# Guanine nucleotide-binding protein G(i) subunit alpha-1 (GNAI1), Homo sapiens (entries 1 to 227 of 681)

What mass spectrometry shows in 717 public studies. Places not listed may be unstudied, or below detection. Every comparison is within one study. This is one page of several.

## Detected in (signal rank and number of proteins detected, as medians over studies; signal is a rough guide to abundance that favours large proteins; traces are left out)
temporal lobe	#64 of 3800 (1 study)
thoracic aorta	#96 of 6800 (1 study)
parietal cortex	#98 of 3700 (1 study)
placenta	#84 of 2500 (1 study)
occipital cortex	#110 of 3800 (1 study)
temporal cortex	#170 of 4800 (2 studies, 130 to 210)
brain	#160 of 4300 (6 studies, 17 to 940)
CD4+ T cells	#290 of 7700 (2 studies, 120 to 450)
anus	#170 of 2600 (1 study)
medulla oblongata	#200 of 2900 (1 study)
entorhinal cortex	#270 of 4800 (1 study)
cerebellum	#240 of 3700 (5 studies, 120 to 710)
brainstem	#250 of 4000 (1 study)
white matter	#220 of 2600 (5 studies, 74 to 950)
temporal artery	#330 of 4200 (1 study)
CA1 region of hippocampus	#390 of 5300 (1 study)
appendix	#250 of 2000 (1 study)
KCNR cells	#530 of 8700 (1 study)
frontal cortex	#340 of 3700 (5 studies, 82 to 970)
perirhinal cortex	#410 of 4900 (1 study)
Mast97 cells	#560 of 8700 (1 study)
SEM cells	#540 of 8100 (1 study)
occipital artery	#410 of 4200 (1 study)
subcutaneous adipose tissue	#370 of 3100 (4 studies, 170 to 680)
MAST109 cells	#630 of 8700 (1 study)
BJ fibroblasts	#370 of 2500 (1 study)
cerebral cortex	#540 of 4600 (6 studies, 200 to 860)
middle temporal gyrus	#470 of 3200 (1 study)
urinary bladder	#570 of 4600 (1 study)
brain parenchyma	#200 of 570 (1 study)
olfactory bulb	#470 of 3000 (2 studies, 280 to 650)
iPSC-derived cortical neurons	#620 of 5500 (2 studies, 460 to 790)
sensorimotor cortex	#490 of 3200 (1 study)
hippocampus	#580 of 4100 (4 studies, 360 to 700)
motor cortex	#500 of 3000 (1 study)
trophectoderm-like cells	#840 of 8600 (1 study)
head and neck squamous cell carcinoma tumor	#880 of 9200 (1 study)
substantia nigra	#530 of 3200 (4 studies, 260 to 660)
dorsolateral prefrontal cortex	#510 of 2800 (1 study)
iPSC-derived dopaminergic neurons	#930 of 8800 (1 study)
iPSC-derived midbrain progenitor cells	#820 of 6700 (1 study)
interventricular septum	#740 of 5400 (1 study)
iPSC-derived midbrain dopaminergic neurons	#850 of 6800 (2 studies, 690 to 1000)
differentiated neurons	#610 of 3200 (1 study)
cultured adipocytes	#830 of 6000 (1 study)
92-1 cells	#580 of 2900 (1 study)
adipose tissue mast cells	#590 of 3000 (1 study)
skin mast cells	#610 of 2900 (1 study)
HaCaT cells	#870 of 5800 (2 studies, 450 to 1300)
UPMD2 cells	#640 of 3200 (1 study)
visceral adipose tissue	#550 of 2300 (3 studies, 130 to 720)
induced neurons	#910 of 5900 (5 studies, 620 to 1600)
tonsil	#560 of 2200 (1 study)
premotor cortex	#750 of 3700 (1 study)
PSN1 cells	#1200 of 8900 (1 study)
bile duct	#840 of 4600 (1 study)
adrenal gland	#990 of 6300 (3 studies, 400 to 1700)
amygdala	#520 of 1700 (1 study)
RMG-1 cells	#640 of 2500 (1 study)
midbrain organoids	#850 of 4400 (2 studies, 440 to 1300)
IGROV1 cells	#930 of 5200 (1 study)
prostate cancer cells	#1300 of 9600 (1 study)
seminal plasma	#370 of 780 (1 study)
endometrium	#830 of 4000 (1 study)
NCI-H2030 cells	#990 of 5600 (2 studies, 750 to 1200)
seminal vesicle	#570 of 1800 (1 study)
pancreatic islets	#1200 of 6900 (1 study)
prefrontal cortex	#1000 of 5000 (2 studies, 860 to 1100)
cortical plate	#740 of 2600 (1 study)
medulloblastoma tumor	#1400 of 8300 (1 study)
ovary	#920 of 3600 (2 studies, 470 to 1400)
decidua	#680 of 1900 (1 study)
skin-derived mast cells	#990 of 4100 (1 study)
iPSC-derived neurons	#1300 of 6900 (5 studies, 580 to 2300)
medulloblastoma	#1400 of 7700 (2 studies)
colon cancer cells	#1200 of 6100 (1 study)
epidermis	#790 of 2400 (2 studies, 690 to 880)
olfactory neuroepithelial cells	#870 of 2900 (1 study)
SH-SY5Y cells	#1400 of 7500 (12 studies, middle half 780 to 2600)
VCaP cells	#1300 of 6300 (2 studies, 1200 to 1400)
colorectal adenoma	#1300 of 6300 (2 studies, 540 to 2100)
breast	#1200 of 5000 (2 studies, 660 to 1700)
meninges	#840 of 2400 (1 study)
cerebellar cortex	#480 of 790 (1 study)
skin organoid epidermis	#1500 of 7100 (1 study)
cortical organoids	#1200 of 4900 (3 studies, 1200 to 1300)
SNU-387 cells	#1400 of 6300 (2 studies, 900 to 1900)
skin fibroblasts	#1300 of 5700 (3 studies, 490 to 1600)
MNT-1 cells	#1400 of 5800 (2 studies, 1200 to 1500)
KURAMOCHI cells	#1300 of 5100 (1 study)
subplate	#530 of 830 (1 study)
Huh1 cells	#1400 of 5900 (2 studies, 1300 to 1600)
high-grade glioma	#1100 of 3500 (2 studies, 820 to 1400)
HT-29 cells	#1800 of 9100 (3 studies, 170 to 4000)
dermis	#960 of 2500 (2 studies, 950 to 960)
iPSC-derived endothelial cells	#1600 of 6700 (1 study)
semen	#810 of 1800 (1 study)
skeletal muscle myotubes	#1200 of 3600 (1 study)
cortical neurons	#930 of 2200 (1 study)
OVCAR-3 cells	#1900 of 8700 (2 studies, 230 to 3500)
skeletal muscle	#1300 of 3800 (2 studies, 740 to 1800)
UPMM3 cells	#1200 of 3200 (1 study)
HBLAK cells	#1000 of 2400 (1 study)
KM12 cells	#1700 of 6700 (1 study)
brain organoids (Homo sapiens with Oropouche virus)	#1500 of 5200 (1 study)
teratoma	#1200 of 3400 (1 study)
placental villi	#1200 of 3200 (1 study)
placenta barrier model	#1800 of 7000 (1 study)
iPSC-derived cardioids	#1500 of 4600 (1 study)
HFE145 cells	#1100 of 2400 (1 study)
choroid plexus organoids	#1700 of 6300 (1 study)
HFF-1 cells	#1800 of 7200 (2 studies, 270 to 3400)
cerebral organoids	#1700 of 5700 (8 studies, middle half 1400 to 2000)
epidermal keratinocytes	#1300 of 3400 (2 studies, 960 to 1600)
QH cells	#1300 of 3500 (1 study)
diffuse intrinsic pontine glioma cells	#1400 of 4100 (1 study)
TT cells	#2000 of 8100 (1 study)
kidney	#1400 of 3900 (3 studies, 1000 to 2500)
urine	#1100 of 2200 (3 studies, 800 to 1200)
cholangiocytes	#2000 of 7500 (1 study)
Flp-In T-REx 293 cells	#2100 of 8300 (1 study)
limbal epithelial stem cells	#1500 of 4100 (1 study)
intestinal organoid monolayers (Homo sapiens with microbial community)	#1900 of 6300 (1 study)
SK-N-SH cells (Homo sapiens with West Nile virus)	#1300 of 3200 (1 study)
CaOV3 cells	#1700 of 5000 (1 study)
placental villi (Homo sapiens with Zika virus)	#1300 of 3200 (1 study)
SK-N-SH cells	#1400 of 3300 (1 study)
OMM2.3 cells	#1400 of 3300 (1 study)
craniopharyngioma	#1400 of 3600 (1 study)
fibroblasts	#1600 of 4700 (3 studies, 1600 to 3000)
SK-N-SH cells (Homo sapiens with Japanese encephalitis virus)	#1400 of 3200 (1 study)
HEK293 Flp-In cells	#2200 of 8400 (1 study)
glioblastoma tumor	#1400 of 3100 (1 study)
kidney cortex	#1700 of 4600 (2 studies, 1500 to 1800)
iPSC-derived macrophages	#2300 of 9100 (1 study)
colon	#1700 of 4600 (2 studies, 210 to 3100)
intrahepatic cholangiocarcinoma cell lines	#1300 of 2700 (1 study)
SK-N-BE(2) cells	#2000 of 6600 (2 studies, 1600 to 2400)
differentiated neural progenitor cells	#1900 of 5900 (1 study)
hESC-derived organoids	#2100 of 7200 (1 study)
cytotrophoblast progenitor cells	#1400 of 2900 (1 study)
trigeminal ganglion	#1200 of 2300 (1 study)
A549 cells	#2100 of 6300 (27 studies, middle half 1300 to 2900)
lymph node perfusate	#1000 of 1500 (1 study)
HUVEC	#2400 of 8500 (3 studies, 310 to 3500)
lentoid bodies	#2500 of 8700 (1 study)
SW48 cells	#1500 of 3400 (1 study)
colon submucosa/wall	#1500 of 3000 (1 study)
ARPE-19 cells	#2200 of 6600 (2 studies, 810 to 3500)
Huh7 cells (Homo sapiens with Dengue virus)	#1100 of 1800 (1 study)
lung	#1700 of 4000 (8 studies, middle half 1500 to 3100)
iPSC-derived cardiomyocytes	#2100 of 6000 (3 studies, 1500 to 2900)
pancreatic stroma	#1200 of 2000 (1 study)
muscle-tendon tissue	#1500 of 3000 (1 study)
Huh7 cells	#2400 of 7500 (8 studies, middle half 1900 to 4200)
LX-2 cells	#2300 of 7300 (2 studies, 2200 to 2400)
A549-hACE2 cells (Homo sapiens with Severe acute respiratory syndrome coronavirus 2)	#2200 of 6700 (1 study)
neuroepithelial stem cells	#1600 of 3200 (1 study)
NCI-H292 cells	#2100 of 6000 (1 study)
KM12C cells	#2300 of 6800 (1 study)
A549-ACE2 cells (Homo sapiens with Severe acute respiratory syndrome-related coronavirus)	#2100 of 5700 (1 study)
left ventricle	#2300 of 6700 (2 studies, 1600 to 2900)
nasal epithelium ALI culture	#1800 of 4300 (1 study)
nasal epithelium ALI culture (Homo sapiens with Severe acute respiratory syndrome coronavirus 2)	#1800 of 4300 (1 study)
HCT116 cells	#2100 of 5400 (29 studies, middle half 1700 to 2500)
MCF7-TR cells	#1600 of 3100 (1 study)
granulosa cells	#1800 of 4000 (4 studies, 1400 to 2900)
NCI-H1650 cells	#1700 of 3300 (1 study)
SK-N-BE(2)-C cells	#2000 of 4700 (1 study)
NCI-H660 cells	#2800 of 9500 (1 study)
OVSAHO cells	#2000 of 5000 (1 study)
skin	#1800 of 3700 (7 studies, 510 to 3200)
A549 cells (Homo sapiens with Influenza A virus)	#2400 of 7100 (4 studies, 1200 to 3800)
SK-N-SH cells (Homo sapiens with Severe acute respiratory syndrome coronavirus 2)	#2000 of 4600 (1 study)
LNCaP cells	#2300 of 6100 (6 studies, 910 to 4100)
A549-hACE2 cells	#2400 of 6700 (1 study)
BLM cells	#2600 of 7700 (1 study)
K029A cells	#2400 of 6600 (1 study)
colon goblet cells	#2500 of 6800 (1 study)
tear fluid	#1400 of 2100 (2 studies, 1100 to 1600)
cardiac organoids	#2100 of 5000 (2 studies, 1900 to 2300)
OECM-1 cells	#2500 of 6700 (1 study)
glioblastoma stem cells	#1500 of 2500 (1 study)
BE(2)-C cells	#2200 of 5400 (2 studies, 2100 to 2400)
liver	#2100 of 4900 (12 studies, middle half 1200 to 2700)
prostate cancer organoids	#2500 of 7100 (1 study)
RH36 cells	#2000 of 4300 (1 study)
HAP1 cells	#2600 of 7100 (9 studies, middle half 2500 to 3300)
MEG-01 cells	#2600 of 7300 (2 studies, 2200 to 3000)
small airway	#1600 of 2600 (1 study)
cardiac fibroblasts	#1900 of 3900 (1 study)
Hep3B2.1-7 cells	#2500 of 6600 (1 study)
KM12SM cells	#2500 of 6700 (1 study)
SK-N-BE(2) cells (Homo sapiens with Human alphaherpesvirus 3)	#2300 of 5600 (1 study)
BxPC-3 cells	#1800 of 3400 (2 studies)
Caki-1 cells	#1500 of 2200 (1 study)
A549 cells (Homo sapiens with Human adenovirus C serotype 5)	#2300 of 5600 (1 study)
MUTZ-3 cells	#2000 of 4200 (1 study)
cardiac microtissue	#1800 of 3300 (1 study)
SUIT-2 cells	#1600 of 2500 (1 study)
iPSC-derived astrocytes	#2600 of 6800 (4 studies, 1600 to 3200)
intestine	#1600 of 2600 (1 study)
HGEK-16 gingival keratinocytes (Homo sapiens with Aggregatibacter actinomycetemcomitans)	#1800 of 3300 (1 study)
KGN cells	#2000 of 4100 (1 study)
brain microvascular endothelial cells	#2300 of 5300 (3 studies, 820 to 4700)
AsPC-1 cells	#2000 of 4000 (3 studies, 990 to 3400)
breast tumor	#1900 of 3500 (2 studies, 1600 to 2200)
SW480 and SW620 cells	#2000 of 3700 (1 study)
glioblastoma cells	#2300 of 5000 (6 studies, 940 to 4500)
SW620 cells	#2600 of 6500 (5 studies, 1600 to 4400)
OV81.2 cells	#2800 of 7200 (1 study)
femoral artery	#2000 of 3600 (1 study)
prostate	#2200 of 4700 (2 studies, 360 to 4100)
N/TERT-1 keratinocytes	#2700 of 6900 (1 study)
A549 cells (Homo sapiens with Influenza B virus)	#2400 of 5300 (1 study)
imBMEP-A cells	#2000 of 3500 (1 study)
bronchial epithelial cells	#2200 of 4600 (2 studies, 1100 to 3400)
pancreatic duct-like organoids	#2100 of 4200 (1 study)
HGEK-16 gingival keratinocytes	#1800 of 3100 (1 study)
U251 cells	#2500 of 5700 (2 studies, 1400 to 3700)
dermal fibroblasts	#2500 of 5800 (7 studies, 940 to 4300)
oral squamous cell carcinoma	#2300 of 4600 (1 study)
HEK293 cells	#2800 of 7000 (30 studies, middle half 2200 to 3400)
frontal lobe	#1800 of 3000 (1 study)
kidney tubulointerstitium	#2800 of 6800 (1 study)
Caki-2 cells	#1900 of 3300 (1 study)
organotypic epidermis	#2800 of 6700 (1 study)